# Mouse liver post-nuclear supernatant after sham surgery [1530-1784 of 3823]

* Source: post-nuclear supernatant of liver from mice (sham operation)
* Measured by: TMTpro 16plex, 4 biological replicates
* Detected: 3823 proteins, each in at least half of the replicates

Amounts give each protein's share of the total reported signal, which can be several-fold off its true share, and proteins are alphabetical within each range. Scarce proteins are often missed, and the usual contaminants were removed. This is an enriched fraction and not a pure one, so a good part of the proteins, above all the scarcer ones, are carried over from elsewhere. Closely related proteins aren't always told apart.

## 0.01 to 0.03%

| Gene | Accession | Known location |
| --- | --- | --- |
| Abcb11 | Q9QY30 | apical cell membrane and recycling endosome membrane |
| Abraxas2 | Q3TCJ1 | cytoplasm and nucleus |
| Acp1 | Q9D358 | cytoplasm |
| Ada | P03958 | cell membrane and cell junction |
| Agxt2 | Q3UEG6 | mitochondrion |
| Ahnak | E9Q616 |  |
| Aldh1b1 | Q9CZS1 | mitochondrion |
| Aldh5a1 | Q8BWF0 | mitochondrion |
| Amfr | Q9R049 | endoplasmic reticulum |
| Ap2b1 | Q9DBG3 | cell membrane and membrane |
| Apip | Q9WVQ5 | cytoplasm |
| Aprt | P08030 | cytoplasm |
| Arf5 | P84084 | Golgi and cytoplasm |
| Arhgap1 | Q5FWK3 | cytoplasm |
| Arhgap35 | Q91YM2 | cytoplasm and cytoskeleton |
| Arrb1 | Q8BWG8 | cytoplasm and nucleus |
| Asah1 | Q9WV54 | lysosome and secreted |
| Ascc3 | E9PZJ8 | nucleus and cytoplasm |
| Atp5f1c | Q91VR2 | mitochondrion |
| Atp5po | Q9DB20 | mitochondrion |
| Atp6v1c1 | Q9Z1G3 | cytoplasmic vesicle and secretory vesicle |
| Atrx | Q61687 | nucleus and chromosome |
| Baat | Q91X34 | cytoplasm and cytosol |
| Bche | Q03311 | secreted |
| Bclaf1 | Q8K019 | cytoplasm and nucleus |
| Bgn | P28653 | secreted and extracellular space |
| Bpgm | P15327 |  |
| Brap | Q99MP8 | cytoplasm |
| Bsg | P18572 | cell membrane and photoreceptor inner segment |
| C1ra | Q8CG16 | secreted and cell surface |
| C5 | P06684 | secreted and target cell membrane |
| C8b | Q8BH35 | secreted and target cell membrane |
| C9 | P06683 | secreted and target cell membrane |
| Casp3 | P70677 | cytoplasm |
| Casp7 | P97864 | cytoplasm and cytosol |
| Cbx1 | P83917 | nucleus |
| Cc2d1b | Q8BRN9 | nucleus |
| Ccdc22 | Q9JIG7 | endosome and cytoplasm |
| Cd1d1 | P11609 | cell membrane and endosome membrane |
| Cdc42ep4 | Q9JM96 | endomembrane system and cytoplasm |
| Cebpb | P28033 | nucleus and cytoplasm |
| Cert1 | Q9EQG9 | cytoplasm and Golgi |
| Ckap5 | A2AGT5 | cytoplasm and cytoskeleton |
| Clec4f | P70194 | membrane |
| Cltb | Q6IRU5 | cytoplasmic vesicle membrane and membrane |
| Clybl | Q8R4N0 | mitochondrion |
| Cpne1 | Q8C166 | nucleus and cytoplasm |
| Cpt2 | P52825 | mitochondrion |
| Creld2 | Q9CYA0 | endoplasmic reticulum |
| Crkl | P47941 |  |
| Cryl1 | Q99KP3 | cytoplasm |
| Csk | P41241 | cytoplasm and cell membrane |
| Csnk2a2 | O54833 | nucleus and cytoplasm |
| Ctnnbl1 | Q9CWL8 | nucleus |
| Ctsz | Q9WUU7 | lysosome |
| Cycs | P62897 | mitochondrion |
| Cyp51a1 | Q8K0C4 | endoplasmic reticulum and microsome membrane |
| Dcaf11 | Q91VU6 |  |
| Decr2 | Q9WV68 | peroxisome |
| Dglucy | Q8BH86 | mitochondrion |
| Diaph1 | O08808 | cell membrane and cell projection |
| Diaph2 | O70566 |  |
| Dis3 | Q9CSH3 | cytoplasm and nucleus |
| Dkc1 | Q9ESX5 | nucleus and nucleolus |
| Dlat | Q8BMF4 | mitochondrion |
| Dlg1 | Q811D0 | cell membrane and basolateral cell membrane |
| Dnajb1 | Q9QYJ3 | cytoplasm and nucleus |
| Dnajc13 | D4AFX7 |  |
| Drg1 | P32233 | nucleus and cytoplasm |
| Ece1 | Q4PZA2 | cell membrane |
| Eci2 | Q9WUR2 | mitochondrion and peroxisome |
| Edc4 | Q3UJB9 | cytoplasm and p-body |
| Eif2b5 | Q8CHW4 | cytoplasm and cytosol |
| Emc2 | Q9CRD2 | endoplasmic reticulum |
| Endog | O08600 | mitochondrion |
| Epb41l2 | O70318 | cytoplasm and cytoskeleton |
| Eps15l1 | Q60902 | cell membrane and nucleus |
| Exoc8 | Q6PGF7 | cytoplasm and perinuclear region |
| Exosc6 | Q8BTW3 | cytoplasm and nucleus |
| Faf2 | Q3TDN2 | cytoplasm and lipid droplet |
| Fahd1 | Q8R0F8 | mitochondrion and cytoplasm |
| Fam98b | Q80VD1 | nucleus and cytoplasm |
| Fcgrt | Q61559 | cell membrane and endosome membrane |
| Fndc3a | Q8BX90 | Golgi |
| Fubp1 | Q91WJ8 | nucleus |
| Gabarapl1 | Q8R3R8 | cytoplasmic vesicle and autophagosome |
| Galk2 | Q68FH4 |  |
| Galt | Q03249 |  |
| Gatd3 | Q9D172 | mitochondrion |
| Gfpt1 | P47856 |  |
| Gfus | P23591 |  |
| Gigyf2 | Q6Y7W8 |  |
| Gmppb | Q8BTZ7 | cytoplasm |
| Gnas | Q6R0H7 | cell membrane and apical cell membrane |
| Gopc | Q8BH60 | cytoplasm and Golgi |
| Gpcpd1 | Q8C0L9 | cytoplasm and cytosol |
| Gtf2i | Q9ESZ8 | cytoplasm and nucleus |
| H2ax | P27661 | nucleus and chromosome |
| Hmgb2 | P30681 | nucleus and chromosome |
| Hnrnpll | Q921F4 |  |
| Hook1 | Q8BIL5 | cytoplasm and cytoskeleton |
| Hsd17b11 | Q9EQ06 | endoplasmic reticulum and lipid droplet |
| Hsd3b7 | Q9EQC1 | endoplasmic reticulum |
| Idi1 | P58044 | peroxisome |
| Igf2r | Q07113 | Golgi and endosome membrane |
| Ighg2b | P01867 | cell membrane and secreted |
| Ikbkg | O88522 | cytoplasm and nucleus |
| Ipo5 | Q8BKC5 | cytoplasm and nucleus |
| Irf3 | P70671 | cytoplasm and nucleus |
| Itpa | Q9D892 | cytoplasm |
| Lgmn | O89017 | lysosome |
| Lig3 | P97386 | nucleus |
| Lmnb2 | P21619 | nucleus |
| Lrrfip2 | Q91WK0 |  |
| Lyar | Q08288 | nucleus and nucleolus |
| Macroh2a1 | Q9QZQ8 | nucleus and chromosome |
| Magoh | P61327 | nucleus and cytoplasm |
| Maob | Q8BW75 | mitochondrion |
| Map1s | Q8C052 | nucleus and cytoplasm |
| Map2k2 | Q63932 | cytoplasm and membrane |
| Map2k4 | P47809 | cytoplasm and nucleus |
| Map7 | O88735 | cytoplasm and perinuclear region |
| Mapk3 | Q63844 | cytoplasm and nucleus |
| Mapk9 | Q9WTU6 | cytoplasm and nucleus |
| Mccc1 | Q99MR8 | mitochondrion |
| Mccc2 | Q3ULD5 | mitochondrion |
| Mecp2 | Q9Z2D6 | nucleus |
| Mesd | Q9ERE7 | endoplasmic reticulum |
| Mib1 | Q80SY4 | cytoplasm and cytoskeleton |
| Mif | P34884 | secreted and cytoplasm |
| Mmut | P16332 | mitochondrion and cytoplasm |
| Mt1 | P02802 |  |
| Nae1 | Q8VBW6 | cell membrane |
| Naga | Q9QWR8 | lysosome |
| Ncln | Q8VCM8 | endoplasmic reticulum |
| Nek7 | Q9ES74 | nucleus and cytoplasm |
| Nmral1 | Q8K2T1 | cytoplasm and perinuclear region |
| Nop2 | Q922K7 | nucleus and nucleolus |
| Nudt9 | Q8BVU5 | mitochondrion |
| Ogdh | Q60597 | mitochondrion and nucleus |
| Orm1 | Q60590 | secreted |
| Os9 | Q8K2C7 | endoplasmic reticulum |
| Ostf1 | Q62422 | cytoplasm |
| Paqr9 | Q6TCG2 | cell membrane |
| Parva | Q9EPC1 | cell junction and focal adhesion |
| Pcdh1 | Q8CFX3 |  |
| Pcyox1 | Q9CQF9 | lysosome |
| Pelo | Q80X73 | cytoplasm |
| Pex5 | O09012 | cytoplasm and cytosol |
| Pfkm | P47857 | cytoplasm and cell projection |
| Phkg2 | Q9DB30 |  |
| Phldb2 | Q8K1N2 | cytoplasm and membrane |
| Phpt1 | Q9DAK9 | cytoplasm |
| Pitpna | P53810 | cytoplasm and nucleus |
| Pla2g6 | P97819 | cytoplasm and cell membrane |
| Plcb3 | P51432 | cytoplasm and membrane |
| Pm20d1 | Q8C165 | secreted |
| Ppp2ca | P63330 | cytoplasm and nucleus |
| Prkaa2 | Q8BRK8 | cytoplasm and nucleus |
| Prkacb | P68181 | cytoplasm and cell membrane |
| Prpf31 | Q8CCF0 | nucleus and cajal body |
| Prrc1 | Q3UPH1 | Golgi and cytoplasm |
| Ptpn12 | P35831 | cytoplasm and cell junction |
| Rab1b | Q9D1G1 | cytoplasm and membrane |
| Rab3gap1 | Q80UJ7 | cytoplasm and endoplasmic reticulum |
| Rab7a | P51150 | cytoplasmic vesicle and phagosome membrane |
| Rabggta | Q9JHK4 |  |
| Rad50 | P70388 | nucleus and chromosome |
| Rangap1 | P46061 | cytoplasm and nucleus |
| Rdh16f2 | Q8K3M1 |  |
| Rnmt | Q9D0L8 | nucleus |
| Rplp2 | P99027 |  |
| Rsu1 | Q01730 |  |
| RTRAF | Q9CQE8 | nucleus and cytoplasm |
| Rufy3 | Q9D394 | cytoplasm and endomembrane system |
| Ruvbl1 | P60122 | nucleus and nucleoplasm |
| Sae1 | Q9R1T2 | nucleus |
| Scamp1 | Q8K021 | Golgi and recycling endosome membrane |
| Scamp3 | O35609 | membrane |
| Scrn3 | Q3TMH2 |  |
| Sec23b | Q9D662 | cytoplasmic vesicle and copii-coated vesicle membrane |
| Serpina3n | Q91WP6 | secreted |
| Sh3gl1 | Q62419 | cytoplasm and early endosome membrane |
| Shfl | Q8CAK3 | cytoplasm and nucleus |
| Shpk | Q9D5J6 | cytoplasm |
| Slc2a2 | P14246 | cell membrane |
| Snrpd2 | P62317 | cytoplasm and cytosol |
| Spart | Q8R1X6 | cytoplasm and midbody |
| Srprb | P47758 | endoplasmic reticulum |
| Ssrp1 | Q08943 | nucleus and chromosome |
| Sts | P50427 | microsome membrane and endoplasmic reticulum |
| Stt3b | Q3TDQ1 | endoplasmic reticulum |
| Tardbp | Q921F2 | nucleus and cytoplasm |
| Tbca | P48428 | cytoplasm and cytoskeleton |
| Tcf25 | Q8R3L2 | nucleus and cytoplasm |
| Tfr2 | Q9JKX3 | cell membrane and cytoplasm |
| Thumpd1 | Q99J36 |  |
| Tial1 | P70318 | nucleus and cytoplasm |
| Tmed7 | D3YZZ5 |  |
| Tmed9 | Q99KF1 | endoplasmic reticulum and Golgi |
| Tmem109 | Q3UBX0 | nucleus and endoplasmic reticulum |
| Tmod3 | Q9JHJ0 | cytoplasm and cytoskeleton |
| Tor1aip2 | Q8BYU6 | endoplasmic reticulum and nucleus |
| Tpm3 | P21107 | cytoplasm and cytoskeleton |
| Trim56 | Q80VI1 | cytoplasm |
| Trnt1 | Q8K1J6 | mitochondrion and cytoplasm |
| Tubb5 | P99024 | cytoplasm and cytoskeleton |
| Ubxn6 | Q99PL6 | cytoplasm and cytosol |
| Unc45a | Q99KD5 | cytoplasm and perinuclear region |
| Upp2 | Q8CGR7 |  |
| Vac14 | Q80WQ2 | endosome membrane and microsome membrane |
| Wdr33 | Q8K4P0 | nucleus |
| Xrcc5 | P27641 | nucleus and nucleolus |
| Ykt6 | Q9CQW1 | cytoplasm and cytosol |
| Yy1 | Q00899 | nucleus and cytoplasm |
| Zc3h11a | Q6NZF1 | nucleus |
| Zfand1 | Q8BFR6 | cytoplasm and stress granule |
| Znf638 | Q61464 | nucleus |
| Znfx1 | Q8R151 | mitochondrion and cytoplasm |

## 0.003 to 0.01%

| Gene | Accession | Known location |
| --- | --- | --- |
| Acbd3 | Q8BMP6 | Golgi and mitochondrion |
| Akap9 | Q70FJ1 | Golgi and cytoplasm |
| Atg16l1 | Q8C0J2 | cytoplasm and preautophagosomal structure membrane |
| Capg | P24452 | nucleus and cytoplasm |
| Cbx3 | P23198 | nucleus |
| Cdc73 | Q8JZM7 | nucleus |
| Cdk5rap3 | Q99LM2 | endoplasmic reticulum and cytoplasm |
| Ces3b | Q8VCU1 | endoplasmic reticulum |
| Csrp3 | P50462 | nucleus and cytoplasm |
| Cyfip1 | Q7TMB8 | cytoplasm and perinuclear region |
| Czib | Q8BHG2 |  |
| Dennd4c | A6H8H2 | cytoplasmic vesicle membrane and cell membrane |
| Epm2aip1 | Q8VEH5 | endoplasmic reticulum |
| Etf1 | Q8BWY3 | cytoplasm |
| Exoc1 | Q8R3S6 | midbody and midbody ring |
| Gmpr2 | Q99L27 |  |
| Golga5 | Q9QYE6 | Golgi |
| Ifi47 | Q61635 |  |
| L3hypdh | Q9CXA2 |  |
| Mapkapk2 | P49138 | cytoplasm and nucleus |
| Pin1 | Q9QUR7 | nucleus and cytoplasm |
| Pin4 | Q9CWW6 | nucleus and nucleolus |
| Polr2b | Q8CFI7 | nucleus |
| Ppp3ca | P63328 | cytoplasm and cell membrane |
| Prpf3 | Q922U1 | nucleus |
| Pspc1 | Q8R326 | nucleus and nucleolus |
| Rbm15 | Q0VBL3 | nucleus and nucleoplasm |
| Scd1 | P13516 | endoplasmic reticulum and microsome membrane |
| Sec11a | Q9R0P6 | endoplasmic reticulum |
| Sh3glb2 | Q8R3V5 | cytoplasm |
| Spcs2 | Q9CYN2 | endoplasmic reticulum |
| Thrsp | Q62264 | nucleus and cytoplasm |
| Tpd52l2 | Q9CYZ2 |  |
| Tppp | Q7TQD2 | Golgi and cytoplasm |
| Trip4 | Q9QXN3 | nucleus and cytoplasm |
| Ube2v2 | Q9D2M8 |  |